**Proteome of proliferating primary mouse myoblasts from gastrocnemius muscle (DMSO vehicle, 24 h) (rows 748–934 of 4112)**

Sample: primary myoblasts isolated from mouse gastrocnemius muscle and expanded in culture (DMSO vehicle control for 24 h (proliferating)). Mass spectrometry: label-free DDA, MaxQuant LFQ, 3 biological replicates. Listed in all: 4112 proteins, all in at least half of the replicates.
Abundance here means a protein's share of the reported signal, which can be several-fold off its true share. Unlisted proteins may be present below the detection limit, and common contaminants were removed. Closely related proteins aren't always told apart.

| rank | gene | protein id | description | amount (%) |
| --- | --- | --- | --- | --- |
| 748 | Arhgef2 | Q60875 | Rho guanine nucleotide exchange factor 2 | 0.02 |
| 749 | Lamb2 | Q61292 | Laminin subunit beta-2 | 0.02 |
| 750 | Ctsz | Q9WUU7 | Cathepsin Z | 0.02 |
| 751 | Eif2s2 | Q99L45 | Eukaryotic translation initiation factor 2 subunit 2 | 0.02 |
| 752 | Dnmt1 | P13864 | DNA (cytosine-5)-methyltransferase 1 | 0.02 |
| 753 | Ssrp1 | Q08943 | FACT complex subunit SSRP1 | 0.02 |
| 754 | Brix1 | Q9DCA5 | Ribosome biogenesis protein BRX1 homolog | 0.02 |
| 755 | Prpf3 | Q922U1 | U4/U6 small nuclear ribonucleoprotein Prp3 | 0.02 |
| 756 | Chchd2 | Q9D1L0 | Coiled-coil-helix-coiled-coil-helix domain-containing protein 2 | 0.02 |
| 757 | Pabpn1 | Q8CCS6 | Polyadenylate-binding protein 2 | 0.02 |
| 758 | Ddx23 | D3Z0M9 | Probable ATP-dependent RNA helicase DDX23 | 0.02 |
| 759 | Rbm28 | Q8CGC6 | RNA-binding protein 28 | 0.02 |
| 760 | Lamp2 | P17047 | Lysosome-associated membrane glycoprotein 2 | 0.02 |
| 761 | Psip1 | Q99JF8 | PC4 and SFRS1-interacting protein | 0.02 |
| 762 | Timm44 | O35857 | Mitochondrial import inner membrane translocase subunit TIM44 | 0.02 |
| 763 | Ppp1r12a | Q9DBR7 | Protein phosphatase 1 regulatory subunit 12A | 0.02 |
| 764 | Tecr | Q9CY27 | Very-long-chain enoyl-CoA reductase | 0.02 |
| 765 | Srprb | P47758 | Signal recognition particle receptor subunit beta | 0.02 |
| 766 | Kif5b | Q61768 | Kinesin-1 heavy chain | 0.02 |
| 767 | Ap2a2 | P17427 | AP-2 complex subunit alpha-2 | 0.02 |
| 768 | Qars1 | Q8BML9 | Glutamine--tRNA ligase | 0.02 |
| 769 | Eif3h | Q91WK2 | Eukaryotic translation initiation factor 3 subunit H | 0.019 |
| 770 | Fam162a | Q9D6U8 | Protein FAM162A | 0.019 |
| 771 | Utp20 | Q5XG71 | Small subunit processome component 20 homolog | 0.019 |
| 772 | Ahnak2 | Q3URZ6 | AHNAK nucleoprotein 2 | 0.019 |
| 773 | Dglucy | Q8BH86 | D-glutamate cyclase, mitochondrial | 0.019 |
| 774 | Stoml2 | Q99JB2 | Stomatin-like protein 2, mitochondrial | 0.019 |
| 775 | Ppp2ca | P63330 | Serine/threonine-protein phosphatase 2A catalytic subunit alpha isoform | 0.019 |
| 776 | Clta | O08585 | Clathrin light chain A | 0.019 |
| 777 | Myl9 | Q9CQ19 | Myosin regulatory light polypeptide 9 | 0.019 |
| 778 | Txnl1 | Q8CDN6 | Thioredoxin-like protein 1 | 0.019 |
| 779 | Plrg1 | Q922V4 | Pleiotropic regulator 1 | 0.019 |
| 780 | Slc25a12 | Q8BH59 | Electrogenic aspartate/glutamate antiporter SLC25A12, mitochondrial | 0.019 |
| 781 | Slirp | Q9D8T7 | SRA stem-loop-interacting RNA-binding protein, mitochondrial | 0.019 |
| 782 | Epb41l2 | O70318 | Band 4.1-like protein 2 | 0.019 |
| 783 | Snrpg | P62309 | Small nuclear ribonucleoprotein G | 0.019 |
| 784 | Pnn | O35691 | Pinin | 0.019 |
| 785 | Ebna1bp2 | Q9D903 | Probable rRNA-processing protein EBP2 | 0.019 |
| 786 | Arf1/Arf3/Arf2 | P84078 | ADP-ribosylation factor 1 | 0.019 |
| 787 | FAM120A | Q6A0A9 | Constitutive coactivator of PPAR-gamma-like protein 1 | 0.019 |
| 788 | Son | Q9QX47 | Protein SON | 0.019 |
| 789 | Napa | Q9DB05 | Alpha-soluble NSF attachment protein | 0.019 |
| 790 | Ddx46 | Q569Z5 | Probable ATP-dependent RNA helicase DDX46 | 0.019 |
| 791 | Tmed9 | Q99KF1 | Transmembrane emp24 domain-containing protein 9 | 0.019 |
| 792 | Vapb | Q9QY76 | Vesicle-associated membrane protein-associated protein B | 0.019 |
| 793 | Lbr | Q3U9G9 | Delta(14)-sterol reductase LBR | 0.019 |
| 794 | Nol10 | Q5RJG1 | Nucleolar protein 10 | 0.018 |
| 795 | Nudt21 | Q9CQF3 | Cleavage and polyadenylation specificity factor subunit 5 | 0.018 |
| 796 | Dnaja1 | P63037 | DnaJ homolog subfamily A member 1 | 0.018 |
| 797 | Glipr2 | Q9CYL5 | Golgi-associated plant pathogenesis-related protein 1 | 0.018 |
| 798 | Psmd4 | O35226 | 26S proteasome non-ATPase regulatory subunit 4 | 0.018 |
| 799 | Eif3f | Q9DCH4 | Eukaryotic translation initiation factor 3 subunit F | 0.018 |
| 800 | Pls3 | Q99K51 | Plastin-3 | 0.018 |
| 801 | Acad9 | Q8JZN5 | Complex I assembly factor ACAD9, mitochondrial | 0.018 |
| 802 | Ncln | Q8VCM8 | BOS complex subunit NCLN | 0.018 |
| 803 | Ddx39a | Q8VDW0 | ATP-dependent RNA helicase DDX39A | 0.018 |
| 804 | Kpna4 | O35343 | Importin subunit alpha-3 | 0.018 |
| 805 | Eif4b | Q8BGD9 | Eukaryotic translation initiation factor 4B | 0.018 |
| 806 | Dst | Q91ZU6 | Dystonin | 0.018 |
| 807 | Pdlim1 | O70400 | PDZ and LIM domain protein 1 | 0.018 |
| 808 | Mcm5 | P49718 | DNA replication licensing factor MCM5 | 0.018 |
| 809 | Mars2 | Q499X9 | Methionine--tRNA ligase, mitochondrial | 0.018 |
| 810 | Mcm2 | P97310 | DNA replication licensing factor MCM2 | 0.018 |
| 811 | Lars1 | Q8BMJ2 | Leucine--tRNA ligase, cytoplasmic | 0.018 |
| 812 | Rrp9 | Q91WM3 | U3 small nucleolar RNA-interacting protein 2 | 0.018 |
| 813 | Grn | P28798 | Progranulin | 0.018 |
| 814 | Gnas | Q6R0H7 | Guanine nucleotide-binding protein G(s) subunit alpha isoforms XLas | 0.018 |
| 815 | Emc1 | Q8C7X2 | ER membrane protein complex subunit 1 | 0.018 |
| 816 | Opa1 | P58281 | Dynamin-like GTPase OPA1, mitochondrial | 0.018 |
| 817 | Cacybp | Q9CXW3 | Calcyclin-binding protein | 0.018 |
| 818 | Fdps | Q920E5 | Farnesyl pyrophosphate synthase | 0.018 |
| 819 | Plod3 | Q9R0E1 | Multifunctional procollagen lysine hydroxylase and glycosyltransferase LH3 | 0.018 |
| 820 | Eif3g | Q9Z1D1 | Eukaryotic translation initiation factor 3 subunit G | 0.018 |
| 821 | Fubp1 | Q91WJ8 | Far upstream element-binding protein 1 | 0.018 |
| 822 | Peg3 | Q3URU2 | Paternally-expressed gene 3 protein | 0.017 |
| 823 | Rpl36 | P47964 | Large ribosomal subunit protein eL36 | 0.017 |
| 824 | Dbi | P31786 | Acyl-CoA-binding protein | 0.017 |
| 825 | Myo1c | Q9WTI7 | Unconventional myosin-Ic | 0.017 |
| 826 | Sec31a | Q3UPL0 | Protein transport protein Sec31A | 0.017 |
| 827 | Park7 | Q99LX0 | Parkinson disease protein 7 homolog | 0.017 |
| 828 | Capzb | P47757 | F-actin-capping protein subunit beta | 0.017 |
| 829 | Sec63 | Q8VHE0 | Translocation protein SEC63 homolog | 0.017 |
| 830 | Nifk | Q91VE6 | MKI67 FHA domain-interacting nucleolar phosphoprotein | 0.017 |
| 831 | Ephx1 | Q9D379 | Epoxide hydrolase 1 | 0.017 |
| 832 | Poldip2 | Q91VA6 | Polymerase delta-interacting protein 2 | 0.017 |
| 833 | Dnajb11 | Q99KV1 | DnaJ homolog subfamily B member 11 | 0.017 |
| 834 | Nup153 | E9Q3G8 | Nuclear pore complex protein Nup153 | 0.017 |
| 835 | RTRAF | Q9CQE8 | RNA transcription, translation and transport factor protein | 0.017 |
| 836 | Rrs1 | Q9CYH6 | Ribosome biogenesis regulatory protein homolog | 0.017 |
| 837 | Sacm1l | Q9EP69 | Phosphatidylinositol-3-phosphatase SAC1 | 0.017 |
| 838 | Cpsf6 | Q6NVF9 | Cleavage and polyadenylation specificity factor subunit 6 | 0.017 |
| 839 | Rangap1 | P46061 | Ran GTPase-activating protein 1 | 0.017 |
| 840 | Sec22b | O08547 | Vesicle-trafficking protein SEC22b | 0.017 |
| 841 | Rab18 | P35293 | Ras-related protein Rab-18 | 0.017 |
| 842 | Gars1 | Q9CZD3 | Glycine--tRNA ligase | 0.017 |
| 843 | Psmb7 | P70195 | Proteasome subunit beta type-7 | 0.017 |
| 844 | Zfr | O88532 | Zinc finger RNA-binding protein | 0.017 |
| 845 | H1-0 | P10922 | Histone H1.0 | 0.017 |
| 846 | Nexn | Q7TPW1 | Nexilin | 0.017 |
| 847 | Aars1 | Q8BGQ7 | Alanine--tRNA ligase, cytoplasmic | 0.017 |
| 848 | Celf2 | Q9Z0H4 | CUGBP Elav-like family member 2 | 0.017 |
| 849 | Myl4 | P09541 | Myosin light chain 4 | 0.017 |
| 850 | Ccdc47 | Q9D024 | PAT complex subunit CCDC47 | 0.017 |
| 851 | Copb1 | Q9JIF7 | Coatomer subunit beta | 0.017 |
| 852 | Plod2 | Q9R0B9 | Procollagen-lysine,2-oxoglutarate 5-dioxygenase 2 | 0.017 |
| 853 | Pes1 | Q9EQ61 | Pescadillo homolog | 0.017 |
| 854 | Csde1 | Q91W50 | Cold shock domain-containing protein E1 | 0.017 |
| 855 | Myh10 | Q61879 | Myosin-10 | 0.017 |
| 856 | Ndufs6 | P52503 | NADH dehydrogenase [ubiquinone] iron-sulfur protein 6, mitochondrial | 0.017 |
| 857 | Esyt2 | Q3TZZ7 | Extended synaptotagmin-2 | 0.017 |
| 858 | Rras2 | P62071 | Ras-related protein R-Ras2 | 0.017 |
| 859 | Spcs2 | Q9CYN2 | Signal peptidase complex subunit 2 | 0.016 |
| 860 | Dnajc3 | Q91YW3 | DnaJ homolog subfamily C member 3 | 0.016 |
| 861 | Sparc | P07214 | SPARC | 0.016 |
| 862 | Strap | Q9Z1Z2 | Serine-threonine kinase receptor-associated protein | 0.016 |
| 863 | Pelp1 | Q9DBD5 | Proline-, glutamic acid- and leucine-rich protein 1 | 0.016 |
| 864 | Sf1 | Q64213 | Splicing factor 1 | 0.016 |
| 865 | P4ha1 | Q60715 | Prolyl 4-hydroxylase subunit alpha-1 | 0.016 |
| 866 | Faf2 | Q3TDN2 | FAS-associated factor 2 | 0.016 |
| 867 | Lrpap1 | P55302 | Alpha-2-macroglobulin receptor-associated protein | 0.016 |
| 868 | Asah1 | Q9WV54 | Acid ceramidase | 0.016 |
| 869 | Psmb2 | Q9R1P3 | Proteasome subunit beta type-2 | 0.016 |
| 870 | Plp2 | Q9R1Q7 | Proteolipid protein 2 | 0.016 |
| 871 | Eif3m | Q99JX4 | Eukaryotic translation initiation factor 3 subunit M | 0.016 |
| 872 | Copb2 | O55029 | Coatomer subunit beta' | 0.016 |
| 873 | Bub3 | Q9WVA3 | Mitotic checkpoint protein BUB3 | 0.016 |
| 874 | Eci1 | P42125 | Enoyl-CoA delta isomerase 1, mitochondrial | 0.016 |
| 875 | Mat2a | Q3THS6 | S-adenosylmethionine synthase isoform type-2 | 0.016 |
| 876 | Pmpcb | Q9CXT8 | Mitochondrial-processing peptidase subunit beta | 0.016 |
| 877 | Atad1 | Q9D5T0 | Outer mitochondrial transmembrane helix translocase | 0.016 |
| 878 | Prrc2c | Q3TLH4 | Protein PRRC2C | 0.016 |
| 879 | Ak1 | Q9R0Y5 | Adenylate kinase isoenzyme 1 | 0.016 |
| 880 | Srpra | Q9DBG7 | Signal recognition particle receptor subunit alpha | 0.016 |
| 881 | Rbm8a | Q9CWZ3 | RNA-binding protein 8A | 0.016 |
| 882 | Timm8a1 | Q9WVA2 | Mitochondrial import inner membrane translocase subunit Tim8 A | 0.016 |
| 883 | Fubp3 | Q3TIX6 | Far upstream element (FUSE) binding protein 3 | 0.016 |
| 884 | Rbm39 | Q8VH51 | RNA-binding protein 39 | 0.016 |
| 885 | Timm50 | Q9D880 | Mitochondrial import inner membrane translocase subunit TIM50 | 0.016 |
| 886 | Dstn | Q9R0P5 | Destrin | 0.016 |
| 887 | Ifitm3 | Q9CQW9 | Interferon-induced transmembrane protein 3 | 0.016 |
| 888 | Prpf4 | Q9DAW6 | U4/U6 small nuclear ribonucleoprotein Prp4 | 0.016 |
| 889 | Mrps22 | Q9CXW2 | Small ribosomal subunit protein mS22 | 0.016 |
| 890 | Tmed7 | D3YZZ5 | Transmembrane emp24 domain-containing protein 7 | 0.016 |
| 891 | Actr2 | P61161 | Actin-related protein 2 | 0.016 |
| 892 | Nptn | P97300 | Neuroplastin | 0.016 |
| 893 | Dcakd | Q8BHC4 | Dephospho-CoA kinase domain-containing protein | 0.016 |
| 894 | Atp2a1 | Q8R429 | Sarcoplasmic/endoplasmic reticulum calcium ATPase 1 | 0.016 |
| 895 | Aprt | P08030 | Adenine phosphoribosyltransferase | 0.016 |
| 896 | Smc4 | Q8CG47 | Structural maintenance of chromosomes protein 4 | 0.016 |
| 897 | Cherp | Q8CGZ0 | Calcium homeostasis endoplasmic reticulum protein | 0.016 |
| 898 | Ubap2l | Q80X50 | Ubiquitin-associated protein 2-like | 0.016 |
| 899 | Rab1b | Q9D1G1 | Ras-related protein Rab-1B | 0.016 |
| 900 | Cnn3 | Q9DAW9 | Calponin-3 | 0.016 |
| 901 | Fkbp1a | P26883 | Peptidyl-prolyl cis-trans isomerase FKBP1A | 0.015 |
| 902 | Ndufa2 | Q9CQ75 | NADH dehydrogenase [ubiquinone] 1 alpha subcomplex subunit 2 | 0.015 |
| 903 | Paics | Q9DCL9 | Bifunctional phosphoribosylaminoimidazole carboxylase/phosphoribosylaminoimidazole succinocarboxamide synthetase | 0.015 |
| 904 | Psmb4 | P99026 | Proteasome subunit beta type-4 | 0.015 |
| 905 | Sh3glb1 | Q9JK48 | Endophilin-B1 | 0.015 |
| 906 | Polr2b | Q8CFI7 | DNA-directed RNA polymerase II subunit RPB2 | 0.015 |
| 907 | Mcu | Q3UMR5 | Calcium uniporter protein, mitochondrial | 0.015 |
| 908 | Snrpc | Q62241 | U1 small nuclear ribonucleoprotein C | 0.015 |
| 909 | Trip12 | G5E870 | E3 ubiquitin-protein ligase TRIP12 | 0.015 |
| 910 | Acaa2 | Q8BWT1 | 3-ketoacyl-CoA thiolase, mitochondrial | 0.015 |
| 911 | Agps | Q8C0I1 | Alkyldihydroxyacetonephosphate synthase, peroxisomal | 0.015 |
| 912 | Gart | Q64737 | Trifunctional purine biosynthetic protein adenosine-3 | 0.015 |
| 913 | Pip4p2 | Q9CZX7 | Type 2 phosphatidylinositol 4,5-bisphosphate 4-phosphatase | 0.015 |
| 914 | Mrto4 | Q9D0I8 | mRNA turnover protein 4 homolog | 0.015 |
| 915 | Rab31 | Q921E2 | Ras-related protein Rab-31 | 0.015 |
| 916 | Pgrmc1 | O55022 | Membrane-associated progesterone receptor component 1 | 0.015 |
| 917 | Pds5a | Q6A026 | Sister chromatid cohesion protein PDS5 homolog A | 0.015 |
| 918 | Slc44a2 | Q8BY89 | Choline transporter-like protein 2 | 0.015 |
| 919 | Tp53bp1 | P70399 | TP53-binding protein 1 | 0.015 |
| 920 | Eral1 | Q9CZU4 | GTPase Era, mitochondrial | 0.015 |
| 921 | Lnpep | Q8C129 | Leucyl-cystinyl aminopeptidase | 0.015 |
| 922 | Nxf1 | Q99JX7 | Nuclear RNA export factor 1 | 0.015 |
| 923 | Ptk7 | Q8BKG3 | Inactive tyrosine-protein kinase 7 | 0.015 |
| 924 | Copg1 | Q9QZE5 | Coatomer subunit gamma-1 | 0.015 |
| 925 | Cnpy2 | Q9QXT0 | Protein canopy homolog 2 | 0.015 |
| 926 | Flot1 | O08917 | Flotillin-1 | 0.015 |
| 927 | Bag3 | Q9JLV1 | BAG family molecular chaperone regulator 3 | 0.015 |
| 928 | Myl12b | Q3THE2 | Myosin regulatory light chain 12B | 0.015 |
| 929 | Eif1/Eif1b | P48024 | Eukaryotic translation initiation factor 1 | 0.015 |
| 930 | Kpna2 | P52293 | Importin subunit alpha-1 | 0.015 |
| 931 | Timm9 | Q9WV98 | Mitochondrial import inner membrane translocase subunit Tim9 | 0.015 |
| 932 | Pmpca | Q9DC61 | Mitochondrial-processing peptidase subunit alpha | 0.015 |
| 933 | Arpc4 | P59999 | Actin-related protein 2/3 complex subunit 4 | 0.015 |
| 934 | G3bp2 | P97379 | Ras GTPase-activating protein-binding protein 2 | 0.015 |